## Homo sapiens SLC44A1 Choline transporter-like protein 1 (entries 1 to 248 of 744)

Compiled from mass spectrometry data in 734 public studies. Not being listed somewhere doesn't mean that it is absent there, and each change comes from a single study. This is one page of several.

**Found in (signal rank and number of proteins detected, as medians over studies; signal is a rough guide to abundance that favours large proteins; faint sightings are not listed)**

brainstem [rank 320 of 4000 (1 study)]
white matter [rank 360 of 3100 (4 studies, 160 to 740)]
occipital cortex [rank 490 of 3800 (1 study)]
entorhinal cortex [rank 570 of 4800 (1 study)]
aortic valve [rank 520 of 3800 (1 study)]
CA1 region of hippocampus [rank 710 of 5300 (1 study)]
NCI-H660 cells [rank 980 of 9500 (1 study)]
hippocampus [rank 660 of 4100 (4 studies, 590 to 2000)]
substantia nigra [rank 780 of 4800 (3 studies, 330 to 1000)]
adipose tissue mast cells [rank 640 of 3000 (1 study)]
motor cortex [rank 670 of 3000 (1 study)]
perirhinal cortex [rank 860 of 4900 (1 study)]
MV4-11 cells [rank 980 of 6300 (6 studies, 280 to 1500)]
cerebral thrombus [rank 320 of 530 (1 study)]
temporal cortex [rank 950 of 4800 (2 studies, 750 to 1100)]
sputum [rank 700 of 2600 (1 study)]
cerebral cortex [rank 1100 of 5500 (5 studies, 340 to 1400)]
articular chondrocytes [rank 1200 of 7200 (1 study)]
JHOC-5 cells [rank 1200 of 6900 (2 studies, 340 to 2100)]
brain [rank 1100 of 4900 (4 studies, 440 to 1400)]
organotypic epidermis [rank 1300 of 6700 (1 study)]
differentiated neurons [rank 900 of 3200 (1 study)]
platelets [rank 910 of 3300 (6 studies, 540 to 1900)]
epithelial cells [rank 850 of 2900 (1 study)]
skin mast cells [rank 880 of 2900 (1 study)]
amygdala [rank 680 of 1700 (1 study)]
3D bone model [rank 950 of 3300 (1 study)]
skin-derived mast cells [rank 1100 of 4100 (1 study)]
thrombus [rank 610 of 1200 (1 study)]
LOUCY cells [rank 1100 of 3600 (1 study)]
vertebral bone marrow [rank 490 of 760 (1 study)]
BxPC-3 cells [rank 1000 of 3400 (2 studies)]
trigeminal ganglion [rank 850 of 2300 (1 study)]
monocyte-derived mature dendritic cells [rank 1100 of 3900 (1 study)]
mature monocyte-derived dendritic cells [rank 1100 of 3800 (1 study)]
dermal fibroblasts [rank 1400 of 5800 (6 studies, 330 to 3200)]
occipital artery [rank 1200 of 4200 (1 study)]
OV231 cells [rank 1600 of 7200 (1 study)]
cerebellum [rank 1100 of 3500 (4 studies, 490 to 1400)]
monocyte-derived mature dendritic cells (Homo sapiens with Human alphaherpesvirus 2) [rank 1200 of 3900 (1 study)]
glioblastoma cells [rank 1500 of 6400 (5 studies, 160 to 5000)]
cultured adipocytes [rank 1500 of 6000 (1 study)]
monocytes (Homo sapiens with Zika virus) [rank 1000 of 2800 (1 study)]
olfactory bulb [rank 1100 of 3000 (2 studies, 910 to 1300)]
coronary artery smooth muscle cells [rank 1300 of 4000 (1 study)]
NCI-H292 cells [rank 890 of 2000 (1 study)]
prefrontal cortex [rank 1400 of 5000 (2 studies, 940 to 1900)]
SK-MEL-239 cells [rank 1400 of 4700 (1 study)]
mature monocyte-derived dendritic cells (Homo sapiens with human herpesvirus 2) [rank 1200 of 3800 (1 study)]
meningioma [rank 930 of 2100 (1 study)]
EOL-1 cells [rank 1500 of 5900 (1 study)]
valve interstitial cells [rank 1800 of 7600 (1 study)]
monocyte-derived mature dendritic cells (Homo sapiens with Human alphaherpesvirus 1) [rank 1300 of 3900 (1 study)]
blood platelets [rank 1100 of 2600 (4 studies, 780 to 1200)]
cerebellar cortex [rank 830 of 1500 (1 study)]
high-grade glioma [rank 1400 of 4600 (1 study)]
synovial fibroblasts [rank 1700 of 6000 (1 study)]
MM.1S cells [rank 1700 of 5900 (7 studies, 1200 to 3900)]
meninges [rank 1100 of 2800 (2 studies, 840 to 1400)]
bile duct [rank 1500 of 4600 (1 study)]
melanoma cells [rank 1900 of 7400 (1 study)]
HBLAK cells [rank 1100 of 2400 (1 study)]
temporal artery [rank 1400 of 4200 (1 study)]
H441 cells [rank 2000 of 7700 (2 studies, 1300 to 2600)]
H460 cells [rank 1200 of 3000 (1 study)]
OPM-2 cells [rank 2000 of 8100 (1 study)]
monocytes [rank 1200 of 2800 (1 study)]
LX-2 cells [rank 1900 of 7300 (2 studies, 1400 to 2400)]
adrenal gland [rank 1900 of 6900 (2 studies, 1300 to 2500)]
premotor cortex [rank 1400 of 3700 (1 study)]
mature monocyte-derived dendritic cells (Homo sapiens with human herpesvirus 1) [rank 1400 of 3800 (1 study)]
proximal tubular epithelial cells [rank 1800 of 6400 (1 study)]
skeletal muscle myotubes [rank 1300 of 3400 (2 studies, 1200 to 1400)]
muscle-tendon tissue [rank 1200 of 3000 (1 study)]
brown adipocytes [rank 1300 of 3100 (1 study)]
colon goblet cells [rank 1900 of 6800 (1 study)]
frontal cortex [rank 1400 of 3900 (4 studies, 530 to 1900)]
skin organoid epidermis [rank 2000 of 7100 (1 study)]
MOLM-13 cells [rank 2000 of 7600 (2 studies, 1800 to 2300)]
Ramos cells [rank 1800 of 5500 (4 studies, 620 to 2400)]
blood [rank 1400 of 3400 (1 study)]
skull bone marrow [rank 1600 of 4300 (1 study)]
oral squamous cell carcinoma [rank 1600 of 4600 (1 study)]
diffuse intrinsic pontine glioma cells [rank 1400 of 3300 (1 study)]
BJ fibroblasts [rank 1200 of 2500 (1 study)]
colon mucosa [rank 1500 of 3700 (4 studies, 1300 to 2000)]
SK-MEL-28 cells [rank 2600 of 11000 (1 study)]
blood neutrophils [rank 1600 of 3900 (8 studies, middle half 1100 to 2000)]
EGI-1 cells [rank 1900 of 5800 (1 study)]
exocrine pancreas [rank 2100 of 6700 (1 study)]
AMO-1 cells [rank 1900 of 5300 (1 study)]
pericytes (Homo sapiens with Human immunodeficiency virus 1 with Severe acute respiratory syndrome coronavirus 2) [rank 2100 of 6500 (1 study)]
LS180 cells [rank 2700 of 11000 (1 study)]
colorectal tumor [rank 2000 of 6100 (3 studies, 1700 to 3500)]
RERF-LC-KJ cells [rank 1500 of 3300 (1 study)]
pericytes (Homo sapiens with Severe acute respiratory syndrome coronavirus 2) [rank 2100 of 6500 (1 study)]
patient-derived tumoroids [rank 2100 of 6600 (1 study)]
medulla oblongata [rank 1400 of 2900 (1 study)]
low-density neutrophils [rank 1500 of 3200 (1 study)]
hepatic stellate cells [rank 2100 of 6400 (1 study)]
pericytes [rank 2100 of 6500 (1 study)]
PEO1 cells [rank 2100 of 6300 (1 study)]
vertebra bone marrow [rank 2000 of 5400 (1 study)]
colorectal cancer organoids [rank 2100 of 6200 (3 studies, 2100 to 3700)]
KM12C cells [rank 2200 of 6800 (1 study)]
HFE145 cells [rank 1300 of 2400 (1 study)]
placenta barrier model [rank 2300 of 7000 (1 study)]
KM12SM cells [rank 2200 of 6700 (1 study)]
craniopharyngioma [rank 1700 of 3600 (1 study)]
pancreatic tumor [rank 2500 of 8200 (2 studies, 1600 to 3400)]
HEL cells [rank 2000 of 5500 (1 study)]
blood outgrowth endothelial cells [rank 2500 of 8300 (1 study)]
Capan-2 cells [rank 1900 of 4900 (1 study)]
keratinocytes [rank 1900 of 4600 (2 studies, 1500 to 2300)]
CaOV3 cells [rank 2000 of 5000 (1 study)]
MEG-01 cells [rank 2400 of 7300 (2 studies, 2300 to 2500)]
ES-2 cells [rank 1900 of 4800 (1 study)]
kidney endothelial cells [rank 2600 of 8500 (1 study)]
carotid atherosclerotic plaque [rank 1900 of 4400 (1 study)]
bone marrow mesenchymal stromal cells [rank 2000 of 4800 (2 studies, 1600 to 2400)]
metastatic pancreatic ductal adenocarcinoma tumor [rank 2400 of 7000 (1 study)]
Tig120 fibroblasts [rank 1700 of 3500 (1 study)]
HCC1937 cells [rank 1800 of 4100 (1 study)]
iPSC-derived cardiomyocytes [rank 2700 of 8600 (2 studies, 2300 to 3100)]
EBC-1 cells [rank 2400 of 7100 (1 study)]
UPMM2 cells [rank 1600 of 3000 (1 study)]
enteroids [rank 2300 of 6300 (1 study)]
decidua [rank 1300 of 1900 (1 study)]
breast [rank 2500 of 7300 (1 study)]
peripheral blood AML blasts [rank 2200 of 5500 (1 study)]
hepatic progenitor cells [rank 1700 of 3400 (1 study)]
lung [rank 2000 of 4700 (7 studies, 1300 to 5900)]
olfactory mucosa [rank 1700 of 3300 (1 study)]
MDA-MB-435 cells [rank 1300 of 2000 (1 study)]
ReN-derived astrocytes [rank 1400 of 2300 (1 study)]
induced hepatocytes [rank 2300 of 5900 (1 study)]
intestinal organoid monolayers (Homo sapiens with microbial community) [rank 2400 of 6300 (1 study)]
SK-OV-3 cells [rank 2100 of 4900 (2 studies, 1500 to 2700)]
pelvis [rank 2300 of 5400 (1 study)]
ML-2 cells [rank 2300 of 5800 (1 study)]
skin [rank 2000 of 4200 (6 studies, 1500 to 2600)]
fibroblasts [rank 2300 of 5700 (4 studies, 1400 to 3300)]
ARPE-19 cells [rank 2800 of 8300 (1 study)]
hCMEC/D3 cells [rank 2300 of 5500 (2 studies, 1500 to 3100)]
neutrophils [rank 1700 of 2800 (4 studies, 1100 to 2300)]
RT-112 cells [rank 1600 of 2600 (1 study)]
olfactory neuroepithelial cells [rank 1700 of 2900 (1 study)]
KMS-34 cells [rank 2100 of 4700 (1 study)]
liver endothelial cells [rank 2900 of 8400 (1 study)]
cardiac endothelial cells [rank 2900 of 8400 (1 study)]
colon [rank 2100 of 4400 (4 studies, 2000 to 2200)]
lung endothelial cells [rank 2900 of 8500 (1 study)]
brain endothelial cells [rank 2900 of 8500 (1 study)]
skin fibroblasts [rank 2100 of 4400 (5 studies, 1300 to 3700)]
Merkel cell carcinoma xenograft tumor (Homo sapiens with Mus musculus) [rank 3300 of 11000 (1 study)]
pancreatic duct-like organoids [rank 2100 of 4200 (1 study)]
thoracic aorta [rank 2700 of 6800 (1 study)]
MFM223 and MDA-MB-231 cells [rank 2700 of 6900 (1 study)]
iPSC-derived astrocytes [rank 2700 of 6800 (4 studies, 1100 to 3300)]
PSN1 cells [rank 3100 of 8900 (1 study)]
ovarian tumor [rank 2900 of 7700 (2 studies, 2800 to 3000)]
A2780 cells [rank 2600 of 6100 (2 studies, 980 to 4200)]
COR-L24 cells [rank 3000 of 8500 (1 study)]
N/TERT-1 keratinocytes [rank 2700 of 6900 (1 study)]
aortic endothelial cells [rank 2600 of 6100 (2 studies, 2300 to 2900)]
OCI-AML5 cells [rank 2500 of 5900 (1 study)]
myospheres [rank 1600 of 2500 (1 study)]
OCI-AML2 cells [rank 2600 of 6100 (1 study)]
SCC-25 cells [rank 1900 of 3300 (1 study)]
HT-29 cells [rank 2900 of 7500 (5 studies, 2000 to 3900)]
embryoid bodies [rank 3300 of 9500 (1 study)]
BT-20 cells [rank 2600 of 6000 (2 studies, 2200 to 3000)]
cervical squamous cell carcinoma cells [rank 2700 of 6300 (1 study)]
differentiated neural progenitor cells [rank 2600 of 5900 (1 study)]
KYSE-270 cells [rank 3100 of 8300 (1 study)]
tumor [rank 2700 of 6200 (1 study)]
ALL-SIL cells [rank 1900 of 3300 (1 study)]
intestinal epithelial cell monolayers [rank 2500 of 5500 (1 study)]
Mono-Mac-6 cells [rank 2600 of 6000 (1 study)]
NIH:OVCAR-3 cells [rank 2400 of 4900 (1 study)]
endothelial colony forming cells [rank 3100 of 8300 (1 study)]
hepatocyte-like cells [rank 2000 of 3300 (1 study)]
PeTa cells [rank 2100 of 3700 (1 study)]
PL-21 cells [rank 2600 of 5700 (1 study)]
HFF cells infected with parasites (Toxoplasma gondii with Homo sapiens) [rank 2200 of 4000 (1 study)]
induced pluripotent stem cells [rank 3100 of 7800 (13 studies, middle half 2600 to 3600)]
colorectal adenoma [rank 2500 of 5200 (2 studies, 2200 to 2800)]
astrocytes (Homo sapiens with Human immunodeficiency virus 1 with Severe acute respiratory syndrome coronavirus 2) [rank 2600 of 5600 (1 study)]
Purkinje cells [rank 2100 of 3400 (1 study)]
myotubes [rank 2100 of 3700 (2 studies, 1400 to 2900)]
limbal epithelial stem cells [rank 2300 of 4100 (1 study)]
SW480 cells [rank 3100 of 7400 (6 studies, 2700 to 4800)]
MDA-MB-415 cells [rank 2300 of 4000 (1 study)]
pancreatic stellate cells [rank 2300 of 4200 (1 study)]
urinary bladder [rank 2400 of 4600 (1 study)]
KG-1 cells [rank 2800 of 6000 (1 study)]
fibroblasts (Homo sapiens with Human betaherpesvirus 5) [rank 3000 of 6900 (1 study)]
prostate cancer organoids [rank 3000 of 7100 (1 study)]
pancreatic islets [rank 2700 of 5800 (2 studies, 2600 to 2900)]
liver sinusoidal endothelial cells [rank 3000 of 6800 (1 study)]
SK-MEL-2 cells [rank 3200 of 8000 (1 study)]
BT40 cells [rank 2400 of 4600 (1 study)]
choroid plexus organoids [rank 2900 of 6300 (1 study)]
peripheral blood leukemia cells [rank 2700 of 5600 (3 studies, 2200 to 3500)]
colon organoids [rank 2700 of 5400 (2 studies, 1900 to 3400)]
HFF-1 cells [rank 3100 of 7200 (2 studies, 3000 to 3100)]
OCI-Ly1 cells [rank 3200 of 7900 (1 study)]
A549 cells (Homo sapiens with Simian adenovirus Y25 with Severe acute respiratory syndrome coronavirus 2) [rank 2900 of 6400 (1 study)]
MKL-1 cells (Homo sapiens with Merkel cell polyomavirus) [rank 2300 of 3900 (1 study)]
gastric cancer cell lines [rank 3200 of 7500 (1 study)]
brain microvascular endothelial cells [rank 2600 of 5100 (4 studies, 2300 to 3500)]
peripheral blood mononuclear cells [rank 2900 of 6500 (2 studies, 2500 to 3400)]
liver metastasis [rank 3100 of 7000 (1 study)]
thyroid gland [rank 2300 of 4000 (1 study)]
U-87 MG cells [rank 3300 of 7900 (2 studies, 2200 to 4400)]
pelvis bone marrow [rank 2700 of 5500 (1 study)]
iPSC-derived endothelial cells [rank 3000 of 6700 (1 study)]
THP-1 macrophages [rank 2700 of 5500 (3 studies, 2300 to 4900)]
subcutaneous adipose tissue [rank 2300 of 3900 (1 study)]
hepatocytes [rank 2700 of 5200 (2 studies, 2300 to 3000)]
MDA-MB-231 cells [rank 3000 of 6400 (9 studies, middle half 2700 to 4100)]
MUTZ-3 cells [rank 2400 of 4200 (1 study)]
HepG2 cells [rank 3300 of 7700 (13 studies, middle half 2900 to 4100)]
DAOY cells [rank 2900 of 5900 (2 studies, 2700 to 3100)]
astrocytes (Homo sapiens with Severe acute respiratory syndrome coronavirus 2) [rank 2800 of 5600 (1 study)]
mitral valve [rank 2000 of 3000 (1 study)]
MDA-MB-468 cells [rank 3500 of 8800 (2 studies, 3000 to 4000)]
U2OS cells [rank 3200 of 7300 (6 studies, 1300 to 5000)]
HSC-6 cells [rank 2200 of 3200 (1 study)]
iPSC-derived macrophages [rank 3600 of 9100 (1 study)]
NCI-H1568 cells [rank 3200 of 7200 (1 study)]
VCaP cells [rank 3000 of 6300 (2 studies, 3000 to 3100)]
DU145 cells [rank 3000 of 6200 (2 studies, 2900 to 3100)]
glioma stem cells [rank 3500 of 8500 (2 studies, 3500 to 3600)]
osteoblasts [rank 3200 of 7100 (1 study)]
MCF-7 cells [rank 3100 of 6600 (19 studies, middle half 2300 to 3800)]
HCT-15 cells [rank 3000 of 5900 (2 studies, 2900 to 3100)]
1321N1 cells [rank 4000 of 11000 (1 study)]
THP-1 cells [rank 3000 of 6000 (9 studies, middle half 2100 to 3400)]
pluripotent stem cells [rank 2900 of 5600 (1 study)]
SW1463 cells [rank 3600 of 8600 (1 study)]
monocyte-derived macrophages [rank 3100 of 6300 (2 studies, 2800 to 3400)]
embryonic stem cells [rank 3300 of 7200 (5 studies, 3000 to 4900)]
DLD-1 cells [rank 3200 of 6600 (5 studies, 2400 to 3400)]
HUVEC [rank 3400 of 7500 (4 studies, 2700 to 4100)]
LP-1 cells [rank 3500 of 8100 (1 study)]
K029A cells [rank 3200 of 6600 (1 study)]
LS174T cells [rank 3000 of 6000 (1 study)]